# Polar metabolites of the thalamus in 92-week-old C57BL/6N mice (HILIC, negative ion mode)

The thalamus, the forebrain relay station between sensory pathways and the cortex, was dissected from old C57BL/6N mice of both sexes after perfusion with saline. Polar metabolites were extracted with methanol and MTBE and measured by hydrophilic-interaction liquid chromatography with negative-mode electrospray mass spectrometry.

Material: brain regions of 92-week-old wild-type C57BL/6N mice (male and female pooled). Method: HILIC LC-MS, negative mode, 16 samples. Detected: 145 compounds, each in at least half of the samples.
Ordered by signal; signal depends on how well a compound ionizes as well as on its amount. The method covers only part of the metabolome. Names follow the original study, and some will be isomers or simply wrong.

* Glutamic acid
* Hypoxanthine
* Aspartic acid
* Inosine
* myo-Inositol
* Uridine
* Pyroglutamic acid
* Inositol
* Arginine
* Adenine
* Anserine
* Pyruvic acid
* N-Acetylaspartic acid
* gamma-Glutamylglutamic acid
* Uracil
* Guanosine
* Hexose phosphate
* 2-Hydroxyglutaric acid
* Glycerol 3-phosphate
* Cystine
* Azelaic acid
* Pimelic acid
* 3'-AMP
* gamma-Glutamylglutamine
* Ala-Thr
* Alanyl-Glutamic acid
* N-Acetylneuraminic acid
* Histidine
* Cystathionine
* Adipic acid
* 3-Methyladipic acid
* 2-Hydroxyisobutyric acid
* Glyceraldehyde
* FA 22:6
* Sebacic acid
* UDP-N-acetylglucosamine
* Allantoin
* Phenylalanine
* Thr-Ala
* Ser-Gly
* Suberic acid
* Sorbitol
* 4-Hydroxyphenyllactic acid
* Creatinine
* 4-Ketopimelic acid
* Dehydroascorbic acid
* Arabitol
* Hexadecanedioic acid
* Undecanedioic acid
* Methionine sulfoxide
* Norleucine
* Guanine
* UDP-glucose
* N-Acetylglucosamine 6-phosphate
* Gly-Asp
* 3-Hydroxyvaleric acid
* UMP
* Benzoic acid
* Tetradecanedioic acid
* Ala-Asp
* Tryptophan
* Trehalose
* 6-Hydroxycaproic acid
* Ser-Thr
* Fucose 1-phosphate
* 2-Hydroxystearic acid
* Citramalic acid
* Asp-Asp
* Propionic acid
* Sorbose
* Maleic acid
* Pro-Ser
* Orotic acid
* Val-Ser
* Saccharopine
* Octadecanedioic acid
* Dodecanedioic acid
* 2'-Deoxyuridine
* Ala-Ala
* Pseudouridine
* 4-Hydroxybenzoic acid
* Valyl-Threonine
* Cholesterol sulfate
* Ser-Val
* 10-Hydroxydecanoic acid
* Thr-Asp
* Hydroxypalmitic acid
* Mannose
* Glu-Thr
* 3-Hydroxydodecanoic acid
* N-Acetylglucosaminylasparagine
* N6-Acetyllysine
* 2-Isopropylmalic acid
* N-Acetylgalactosaminitol
* N-Acetylcysteine
* Benzyl acetate
* Arabinonic acid
* Hypotaurine
* S-Sulfocysteine
* Cysteic acid
* Traumatic acid
* Phosphotyrosine
* Thymidine
* 3-Hydroxyphenylacetic acid
* 12,13-EpOME
* Val-Glu
* Dinorprostaglandin E1
* Psicose
* 3-Hydroxybenzyl alcohol
* N-Acetylcarnosine
* Glycyl-Valine
* Salicyl alcohol
* Ascorbic acid
* Glyceric acid
* Purine
* Glucuronic acid
* Lactitol
* Homovanillic acid
* Homogentisic acid
* Ethylmalonic acid
* Palmitic acid
* Oleic acid
* Ile-Leu
* Prostaglandin F2beta
* Cellobiose
* 4-Hydroxy-6-methyl-2-pyrone
* N-Acetylhistidine
* Leu-Gln
* 5-HETE
* Mucic acid
* NAD+
* N-Acetylglutamic acid
* Indoxyl sulfate: found in 14 of 16
* Carnosine
* Cytidine
* Valyl-Asparagine
* Ferulic acid
* 9-HpODE
* N-Isobutyrylglycine
* 2-Phosphoglyceric acid
* gamma-Glutamyltyrosine: found in 14 of 16
* Methylcatechol
* 5-Hydroxyisophthalic acid: found in 15 of 16
* 13,14-Dihydro-15-keto-PGE2: found in 13 of 16
* Hexanoylglycine: found in 14 of 16

The excitatory transmitter glutamate dominates, and hypoxanthine, aspartate, inosine and myo-inositol follow. N-acetylaspartate and glycerol 3-phosphate are among the next tier. Purine breakdown products such as hypoxanthine and inosine rise quickly in tissue after death, so part of their signal reflects handling.